Proteins in MDCK canine kidney epithelial cells at the start of influenza A (H3N2) infection [1-268 of 1344]

MDCK (Madin-Darby canine kidney) cells are a dog kidney epithelial line widely used to grow influenza viruses, including for vaccine manufacture. These cells were infected with the human seasonal strain A/Panama/2007/1999 (H3N2) and collected at 0 h, before new viral proteins would be made, as a baseline for comparison with a high-yield MDCK-derived subline.

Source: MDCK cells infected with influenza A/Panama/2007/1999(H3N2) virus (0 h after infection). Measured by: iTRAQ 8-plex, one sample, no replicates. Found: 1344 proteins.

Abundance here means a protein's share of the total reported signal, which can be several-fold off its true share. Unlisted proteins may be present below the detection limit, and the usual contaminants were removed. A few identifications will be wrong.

1. PLEC – Plectin [A0A5F4CGJ4] [2.3%]
2. VIM – Vimentin [A0A5F4DGN4] [2.2%]
3. ACTG1 – Actin gamma 1 [Z4YHI2] [1.3%]
4. DKFZp459D1928 – Heat shock protein family A (Hsp70) member 8 [E2R0T6] [1.2%]
5. PRDX1 – Peroxiredoxin-1 [E2RHG2] [1.2%]
6. LGALS3 – Galectin [E5Q8W5] [1.2%]
7. ANXA2 – Annexin A2 [Q6TEQ7] [1.1%]
8. ANXA1 – Annexin [F1P6B7] [0.92%]
9. FLNB – Filamin B [E2R0F2] [0.86%]
10. MYH9 – Myosin-9 [A0A5F4CWM9] [0.76%]
11. EZR – Ezrin [E2RSI6] [0.75%]
12. KRT18 – Keratin 18 [E2REU6] [0.75%]
13. LMNA – Lamin A/C [F1PBJ3] [0.73%]
14. AHNAK – AHNAK nucleoprotein [J9P969] [0.73%]
15. PGK1 – Phosphoglycerate kinase [E2RRC9] [0.72%]
16. GAPDH – Glyceraldehyde-3-phosphate dehydrogenase [F1PTZ9] [0.7%]
17. HSP90AB1 – Heat shock protein 90 alpha family class B member 1 [E2RLS3] [0.69%]
18. LOC111146420 – Tubulin beta chain [L7N0I7] [0.69%]
19. HSPD1 – 60 kDa chaperonin [E2QUU5] [0.67%]
20. H1-2 – Histone H2B [A0A5F4BU46] [0.65%]
21. EGR_10954 – Histone H4 [F2Z4N2] [0.63%]
22. F1PK62 – Peptidyl-prolyl cis-trans isomerase [0.54%]
23. HSP90B1 – Endoplasmin [F1P8N6] [0.53%]
24. NPM1 – Nucleophosmin [A0A5F4CDZ4] [0.52%]
25. ATP5F1B – ATP synthase subunit beta [A0A5F4CW76] [0.51%]
26. ALDOA – Fructose-bisphosphate aldolase [F1PBT3] [0.5%]
27. VCL – Metavinculin [F1PKR3] [0.5%]
28. SPTAN1 – Spectrin alpha, non-erythrocytic 1 [A0A5F4BYG4] [0.49%]
29. TPI1 – Triosephosphate isomerase [P54714] [0.48%]
30. FLNA – Filamin A [F1PWW0] [0.48%]
31. NCL – Nucleolin [F1Q0B0] [0.47%]
32. P4HB – Protein disulfide-isomerase [A0A5F4DJ87] [0.46%]
33. ALDH1A1 – Aldehyde dehydrogenase 1 family member A1 [E2RMX7] [0.45%]
34. PDIA3 – Protein disulfide-isomerase [E2RD86] [0.45%]
35. Hnrnpa2b1 – Heterogeneous nuclear ribonucleoproteins A2/B1 [A0A5F4CPI7] [0.43%]
36. YWHAE – 14_3_3 domain-containing protein [A0A5F4CTR8] [0.42%]
37. HNRNPM – Heteroous nuclear ribonucleoprotein M [A0A5F4D5L8] [0.42%]
38. ACTN4 – Actinin alpha 4 [A0A5F4C3X9] [0.42%]
39. L7N0M6 – Elongation factor 1-alpha [0.42%]
40. LOC476315 – 2-phospho-D-glycerate hydro-lyase [A0A5F4C4W3] [0.41%]
41. ATP5F1A – ATP synthase subunit alpha [E2RNG2] [0.41%]
42. TKT – Transketolase [A0A5F4BUZ8] [0.41%]
43. LDHA – L-lactate dehydrogenase [F1PVW0] [0.4%]
44. LOC100920490 – Tubulin alpha chain [F1PM53] [0.39%]
45. HSPA5 – 78 kDa glucose-regulated protein [F1PIC7] [0.39%]
46. EEF2 – Eukaryotic translation elongation factor 2 [F6XRY2] [0.39%]
47. NME2 – Nucleoside diphosphate kinase [A0A5F4CH95] [0.38%]
48. MTHFD1 – C-1-tetrahydrofolate synthase, cytoplasmic [F6XNH4] [0.38%]
49. PKM – Pyruvate kinase [A0A5F4CP02] [0.37%]
50. HNRNPK – Heterogeneous nuclear ribonucleoprotein K [J9P8J3] [0.36%]
51. SPTBN1 – Spectrin beta chain [F1PXU1] [0.35%]
52. COQ10B – 10 kDa heat shock protein, mitochondrial [E2QUS9] [0.33%]
53. RPL4 – 60S ribosomal protein L4 [F1PVZ2] [0.33%]
54. HEL112 – 40S ribosomal protein S27a [F1PEZ4] [0.32%]
55. CSNK1G1 – Peptidyl-prolyl cis-trans isomerase [A0A5F4D2Z7] [0.32%]
56. LOC101344583 – 40S ribosomal protein S19 [J9P425] [0.32%]
57. CFL1 – Cofilin, non-muscle isoform [F1PQN5] [0.31%]
58. MDH2 – Malate dehydrogenase [A0A5F4C5A2] [0.31%]
59. CCT6A – Chaperonin containing TCP1 subunit 6A [E2RLL6] [0.31%]
60. ATP1A1 – Sodium/potassium-transporting ATPase subunit alpha [A0A5F4CAZ7] [0.3%]
61. DYNC1H1 – Dynein cytoplasmic 1 heavy chain 1 [A0A5F4CZ62] [0.3%]
62. HADHA – Enoyl-CoA hydratase [F1PIP0] [0.3%]
63. TAGLN2 – Transgelin [A0A5F4C1B3] [0.3%]
64. CCT7 – T-complex protein 1 subunit eta [F1Q406] [0.29%]
65. CLTC – Clathrin heavy chain [F1PHQ0] [0.29%]
66. GLUD1 – Glutamate dehydrogenase (NAD(P)(+)) [A0A5F4CHX9] [0.29%]
67. H31_4 – Histone H3 [J9PB22] [0.29%]
68. CCT3 – T-complex protein 1 subunit gamma [E2RB79] [0.29%]
69. ASNS – Asparagine synthetase [glutamine-hydrolyzing] [E2RF46] [0.28%]
70. CCT8 – CCT-theta [A0A5F4CPQ6] [0.27%]
71. ANXA8L1 – Annexin [A0A5F4D5Q4] [0.27%]
72. F1PRB0 – IF rod domain-containing protein [0.27%]
73. HEL-S-108 – Tropomyosin 4 [A0A5F4CBF2] [0.26%]
74. EML4 – EMAP like 4 [A0A5F4D2S8] [0.26%]
75. PTGR1 – 15-oxoprostaglandin 13-reductase [E2R002] [0.26%]
76. SFN – Stratifin [F1PQ93] [0.26%]
77. A0A5F4C461 – 40S ribosomal protein S2 [0.26%]
78. ACLY – ATP-citrate synthase [F1Q3V2] [0.25%]
79. UBA1 – Ubiquitin-activating enzyme E1 [A0A5F4CY33] [0.25%]
80. IQGAP1 – IQ motif containing GTPase activating protein 1 [A0A5F4DMJ9] [0.24%]
81. DDX17 – RNA helicase [F1PID8] [0.24%]
82. CALR – Calreticulin [F6UYJ9] [0.23%]
83. DSP – Desmoplakin [E2RNG4] [0.23%]
84. ANXA5 – Annexin [A0A5F4CYM9] [0.23%]
85. PEBP1 – Phosphatidylethanolamine-binding protein 1 [F1P699] [0.23%]
86. CAPG – Macrophage-capping protein [E2R413] [0.23%]
87. HSP90AA1 – Heat shock protein 90 alpha family class A member 1 [F1PGY1] [0.22%]
88. SCP2 – Acetyl-CoA C-myristoyltransferase [J9P746] [0.22%]
89. SLC25A5 – ADP/ATP translocase [F1PRL5] [0.22%]
90. LOC110581820 – 15S Mg(2+)-ATPase p97 subunit [E2RLQ9] [0.22%]
91. CCT2 – CCT-beta [F6V0D8] [0.22%]
92. PHGDH – D-3-phosphoglycerate dehydrogenase [J9P9I6] [0.22%]
93. DDX3X – RNA helicase [J9P0V9] [0.22%]
94. GSN – Actin-depolymerizing factor [A0A5F4BXN3] [0.22%]
95. RPN1 – Dolichyl-diphosphooligosaccharide--protein glycosyltransferase subunit 1 [E2RQ08] [0.22%]
96. FASN – 3-hydroxyacyl-[acyl-carrier-protein] dehydratase [F1Q2F6] [0.21%]
97. RPS3 – Small ribosomal subunit protein uS3 [E2RH47] [0.21%]
98. YWHAZ – 14_3_3 domain-containing protein [F1PBL1] [0.21%]
99. Gnb2l1 – Receptor for activated C kinase 1 [F1PLR0] [0.21%]
100. PGD – 6-phosphogluconate dehydrogenase, decarboxylating [F1PE09] [0.21%]
101. LOC101346538 – 60S ribosomal protein L7a [F2Z4P2] [0.21%]
102. CCT5 – CCT-epsilon [E2RB81] [0.2%]
103. IDH2 – Isocitrate dehydrogenase [A0A5F4D8P8] [0.2%]
104. TCP1 – CCT-alpha [E2R0L9] [0.2%]
105. LOC114116592 – Voltage-dependent anion-selective channel protein 1 [F1PRZ1] [0.19%]
106. TLN1 – Talin 1 [F1PSC2] [0.19%]
107. PDIA4 – Protein disulfide-isomerase A4 [E2R7L1] [0.19%]
108. HSPA4 – Heat shock 70 kDa protein 4 [Q2TFN9] [0.19%]
109. LOC111138967 – Tropomyosin 3 [A0A5F4CSK0] [0.19%]
110. OAT – Ornithine--oxo-acid aminotransferase [F1Q2A2] [0.19%]
111. AKAP12 – A-kinase anchoring protein 12 [A0A5F4CKY1] [0.19%]
112. STIP1 – Stress induced phosphoprotein 1 [F1P7V6] [0.19%]
113. G6PD – Glucose-6-phosphate 1-dehydrogenase [E2R0I9] [0.19%]
114. EEF1B2 – Elongation factor 1-beta [J9NXC6] [0.19%]
115. SND1 – Staphylococcal nuclease domain-containing protein [E2RH91] [0.19%]
116. LOC111160214 – Uncharacterized protein [A0A5F4CXZ9] [0.19%]
117. VDAC2 – Voltage-dependent anion-selective channel protein 2 [A0A5F4D804] [0.19%]
118. HADHB – Uncharacterized protein [J9NZC6] [0.19%]
119. EEF1G – Elongation factor 1-gamma [E2R574] [0.18%]
120. LOC112644681 – Phosphoserine aminotransferase [J9JHU3] [0.18%]
121. LOC110583657 – Synaptotagmin binding cytoplasmic RNA interacting protein [F6XIK8] [0.18%]
122. UPP1 – PNP_UDP_1 domain-containing protein [A0A5F4CVK3] [0.18%]
123. CAV1 – Caveolin-1 [P33724] [0.18%]
124. CKAP4 – Cytoskeleton associated protein 4 [F1PEI2] [0.17%]
125. EPRS1 – Glutamyl-tRNA synthetase [E2QUR2] [0.17%]
126. HSPA9 – 75 kDa glucose-regulated protein [A0A5F4BSS2] [0.17%]
127. ANXA4 – Annexin [F1PXG4] [0.17%]
128. Eif4a1 – RNA helicase [J9NY67] [0.17%]
129. calm – Calmodulin 1 [E2REK6] [0.17%]
130. WDR1 – WD repeat domain 1 [F1PR93] [0.17%]
131. PRDX6 – Peroxiredoxin-6 [F1PC59] [0.17%]
132. RPS3A – 40S ribosomal protein S3a [F2Z4Q5] [0.16%]
133. J9P7F5 – 40S ribosomal protein S11 [0.16%]
134. CA2 – Carbonic anhydrase [F1PDY8] [0.16%]
135. CCT4 – T-complex protein 1 subunit delta [F1Q331] [0.16%]
136. CLU – Clusterin [A0A5S6DEE6] [0.16%]
137. LTA4H – Leukotriene A(4) hydrolase [A0A5F4C819] [0.16%]
138. ANXA13 – Annexin A13 [Q29471] [0.16%]
139. MYOF – Myoferlin [J9P3K0] [0.16%]
140. PARK7 – Parkinsonism associated deglycase [A0A5F4D8K7] [0.16%]
141. EIF3C – Eukaryotic translation initiation factor 3 subunit C [E2RQP6] [0.15%]
142. PGAM1 – Phosphoglycerate mutase [E2RT65] [0.15%]
143. LOC112870207 – 60S acidic ribosomal protein P0 [F1PUX4] [0.15%]
144. PFN1 – Profilin [F1Q3Y0] [0.15%]
145. IMMT – MICOS complex subunit MIC60 [A0A5F4BWN9] [0.15%]
146. PRDX2 – Peroxiredoxin 2 [F1PCG4] [0.15%]
147. LOC475937 – Transaldolase [H9GW87] [0.15%]
148. SFPQ – Splicing factor proline and glutamine rich [F1P7J0] [0.15%]
149. PDCD6IP – Programmed cell death 6 interacting protein [A0A5F4C9L8] [0.14%]
150. J9NWJ5 – Thioredoxin [0.14%]
151. J9P5V0 – S4 domain-containing protein [0.14%]
152. HSPA1 – Heat shock 70 kDa protein 1 [Q7YQC6] [0.14%]
153. PABPC1 – Polyadenylate-binding protein [J9P326] [0.14%]
154. ILF3 – Interleukin enhancer binding factor 3 [F1PGB6] [0.14%]
155. RPL5 – Ribosomal protein L5 [F1P7B0] [0.14%]
156. LGALS1 – Galectin [E2RJL1] [0.14%]
157. HNRNPH1 – Heteroous nuclear ribonucleoprotein H1 [A0A5F4CPP9] [0.14%]
158. NQO1 – NAD(P)H quinone dehydrogenase 1 [A0A5F4DF93] [0.14%]
159. EIF4G1 – Eukaryotic translation initiation factor 4 gamma 1 [J9P357] [0.14%]
160. RPL7 – Ribosomal protein L7 [F1Q0Z2] [0.14%]
161. IGF2BP1 – IGF-II mRNA-binding protein 1 [E2RTC5] [0.14%]
162. HNRNPU – Heteroous nuclear ribonucleoprotein U [A0A5F4CHQ6] [0.13%]
163. CTSD – Cathepsin D [Q4LAL9] [0.13%]
164. TUFM – Elongation factor Tu [E2RSU3] [0.13%]
165. ATP5IF1 – ATP synthase F1 subunit epsilon [A0A5F4DIC7] [0.13%]
166. PNP – Purine nucleoside phosphorylase [A0A5F4DDK9] [0.13%]
167. DBI – Acyl-CoA-binding protein [F1PAC7] [0.13%]
168. ARL6IP1 – 40S ribosomal protein S15a [J9P798] [0.13%]
169. CLTA – Clathrin light chain [A0A5F4CLK8] [0.13%]
170. J9P168 – Ribosomal_L23eN domain-containing protein [0.13%]
171. EIF3A – Eukaryotic translation initiation factor 3 subunit A [E2RSR5] [0.13%]
172. LMNB1 – Lamin B1 [J9P3G1] [0.13%]
173. MDH1 – Malate dehydrogenase [E2QV08] [0.13%]
174. HNRNPD – Heteroous nuclear ribonucleoprotein D [A0A5F4CI27] [0.13%]
175. AARS1 – Alanine--tRNA ligase [F1P7C2] [0.13%]
176. NASP – Nuclear autoantigenic sperm protein [A0A5F4CPD5] [0.13%]
177. LOC100402218 – 40S ribosomal protein S7 [E2R8A8] [0.12%]
178. LDHB – L-lactate dehydrogenase [E2R761] [0.12%]
179. DDX5 – DEAD box protein 5 [A0A5F4CGI3] [0.12%]
180. LOC112632580 – Ribosomal_L16 domain-containing protein [A0A5F4D1V8] [0.12%]
181. Hnrnpf – Heteroous nuclear ribonucleoprotein F [E2RB90] [0.12%]
182. RPL13 – 60S ribosomal protein L13 [E2R4F5] [0.12%]
183. LOC112658524 – Ribosomal protein L3 [F1PLN2] [0.12%]
184. HPRT1 – Hypoxanthine phosphoribosyltransferase [J9NVT2] [0.12%]
185. KPNB1 – Karyopherin subunit beta 1 [A0A5F4BSQ8] [0.12%]
186. PHB2 – Prohibitin [A0A5F4DJ40] [0.12%]
187. CS – Citrate synthase [F1PV92] [0.12%]
188. TES – Testin [A0M8U6] [0.12%]
189. DDX39A – RNA helicase [E2QY95] [0.12%]
190. FANCE – Ribosomal protein [E2R9V0] [0.12%]
191. NANS – N-acetylneuraminate synthase [J9P0A7] [0.12%]
192. DDX1 – ATP-dependent RNA helicase DDX1 [A0A5F4CQL9] [0.12%]
193. RPL27 – Large ribosomal subunit protein eL27 [Q9XSU7] [0.12%]
194. DPYSL2 – Dihydropyrimidinase-related protein 2 [F1P9U4] [0.12%]
195. J9P7R2 – Aldo_ket_red domain-containing protein [0.11%]
196. LOC111161381 – Dual specificity tyrosine phosphorylation regulated kinase 1B [F1PKR6] [0.11%]
197. UQCRC1 – Ubiquinol-cytochrome c reductase core protein 1 [A0A5F4BPI9] [0.11%]
198. ST13 – ST13 Hsp70 interacting protein [E2RMC1] [0.11%]
199. RRBP1 – Ribosome-binding protein 1 [Q28298] [0.11%]
200. RAC1 – Ras-related C3 botulinum toxin substrate 1 [P62999] [0.11%]
201. RPL26 – Ribosomal protein L26 [A0A5F4BTG2] [0.11%]
202. KARS1 – Lysine--tRNA ligase [A0A5F4DIX8] [0.11%]
203. PAK2 – Non-specific serine/threonine protein kinase [A0A5F4C5D1] [0.11%]
204. LRRC59 – Leucine rich repeat containing 59 [F1Q3G5] [0.11%]
205. LOC101352773 – 40S ribosomal protein S20 [J9P9Z7] [0.11%]
206. CANX – Calnexin [F1P8B4] [0.11%]
207. LOC111160987 – Non-POU domain containing octamer binding [F1PTP3] [0.11%]
208. PITHD1 – PITH domain containing 1 [J9PAN4] [0.11%]
209. RPL6 – 60S ribosomal protein L6 [F1Q424] [0.11%]
210. LOC111151546 – Prohibitin [A8W340] [0.11%]
211. LOC101345898 – 60S ribosomal protein L34 [A0A5F4D4Q9] [0.1%]
212. LOC100393007 – 40S ribosomal protein S13 [A0A5F4DHB9] [0.1%]
213. YARS1 – Tyrosine--tRNA ligase [E2RHR7] [0.1%]
214. A0A5F4D6N0 – IF rod domain-containing protein [0.1%]
215. COX5A – Cytochrome c oxidase polypeptide Va [A0A5F4DB15] [0.1%]
216. PDIA6 – Protein disulfide-isomerase A6 [E2RB37] [0.1%]
217. JUP – Junction plakoglobin [A0A140T8E6] [0.1%]
218. LRPPRC – Leucine rich pentatricopeptide repeat containing [F6X6K8] [0.1%]
219. RTCB – RNA-splicing ligase RtcB homolog [E2RCD6] [0.1%]
220. PPL – Periplakin [A0A5F4DC21] [0.1%]
221. NME1 – Nucleoside diphosphate kinase A [Q50KA9] [0.1%]
222. KHSRP – KH-type splicing regulatory protein [F6Y140] [0.099%]
223. ACO1 – Citrate hydro-lyase [J9P5F3] [0.099%]
224. LOC111157125 – RB binding protein 7, chromatin remodeling factor [E2RM49] [0.099%]
225. HNRNPL – Heteroous nuclear ribonucleoprotein L [E2R944] [0.098%]
226. RPS18 – Small ribosomal subunit protein uS13 [Q5TJE9] [0.098%]
227. BCAT1 – Branched-chain-amino-acid aminotransferase [A0A5F4DDL7] [0.097%]
228. Eif5a – Eukaryotic translation initiation factor 5A [A0A5F4DA40] [0.097%]
229. ISG15 – ISG15 ubiquitin like modifier [E2R7R1] [0.097%]
230. KTN1 – Kinectin 1 [A0A5F4CIB2] [0.097%]
231. AK2 – Adenylate kinase 2, mitochondrial [E2RE39] [0.096%]
232. SERPINH1 – Collagen-binding protein [C7C419] [0.095%]
233. ATP5F1C – ATP synthase subunit gamma [E2RNY7] [0.095%]
234. LOC101347202 – 40S ribosomal protein S25 [E2RS49] [0.095%]
235. ARF3 – Uncharacterized protein [A0A5F4D9M4] [0.095%]
236. LOC100394253 – 60S ribosomal protein L27a [E2RI34] [0.095%]
237. H2BC12 – Histone H2B [J9P6S8] [0.094%]
238. RPL14 – 60S ribosomal protein L14 [F1PF85] [0.094%]
239. RAN – GTP-binding nuclear protein Ran [P62825] [0.092%]
240. ETFB – Electron transfer flavoprotein subunit beta [E2QYD2] [0.092%]
241. RAB7A – Ras-related protein Rab-7a [P18067] [0.092%]
242. DPYSL3 – Dihydropyrimidinase like 3 [F1Q3Y2] [0.092%]
243. LIMA1 – LIM domain and actin binding 1 [A0A5F4D8A5] [0.091%]
244. LOC101355904 – Ribosomal protein S5 [E2RIQ8] [0.091%]
245. LOC477944 – Cytochrome b-c1 complex subunit 7 [F1PLP2] [0.091%]
246. ECHS1 – Enoyl-CoA hydratase, short chain 1 [F1PAZ6] [0.09%]
247. J9P7Y9 – Uncharacterized protein [0.09%]
248. LOC101324847 – 40S ribosomal protein S12 [E2R4N7] [0.09%]
249. CAND1 – Cullin associated and neddylation dissociated 1 [F1P624] [0.09%]
250. LOC100855558 – GLOBIN domain-containing protein [A0A5F4DHT8] [0.089%]
251. NPC2 – NPC intracellular cholesterol transporter 2 [Q28895] [0.089%]
252. CAVIN1 – Caveolae associated protein 1 [J9P923] [0.088%]
253. SRSF2 – Serine/arginine-rich splicing factor 2 [E2RDB2] [0.088%]
254. LOC111159085 – RuvB-like helicase [E2RQC9] [0.087%]
255. EIF3L – Eukaryotic translation initiation factor 3 subunit L [J9P3X7] [0.087%]
256. LOC101348686 – RAB11B, member RAS onco family [J9JHN1] [0.087%]
257. H2AC7 – Histone H2A [J9JHP2] [0.087%]
258. J9NTH4 – Uncharacterized protein [0.087%]
259. LOC101360911 – 26S proteasome AAA-ATPase subunit RPT1 [F1PPH7] [0.086%]
260. LONP1 – Lon protease homolog, mitochondrial [F6XV93] [0.086%]
261. HINT1 – HIT domain-containing protein [A0A5F4D8F1] [0.086%]
262. ANXA11 – Annexin [A0A5F4CMH1] [0.086%]
263. LOC101375321 – Uncharacterized protein [L7N0I1] [0.086%]
264. EHD1 – EH domain containing 1 [F1PSK6] [0.086%]
265. HK1 – Hexokinase [F1PPF7] [0.085%]
266. ITGB1 – Integrin beta [E2RT60] [0.085%]
267. LOC111151359 – Proteasome 26S subunit, non-ATPase 11 [E2RJ26] [0.085%]
268. A0A5F4C6Y2 – 60S ribosomal protein L36 [0.084%]

The most abundant proteins are cytoskeletal and adhesion components typical of an epithelial line: plectin, vimentin, keratin 18, actin, annexins A1 and A2, ezrin and galectin-3. Glycolytic enzymes, chaperones such as HSC70, HSP90 and HSP60, and histones make up most of the rest of the top. Influenza proteins were not detected, as expected this soon after infection.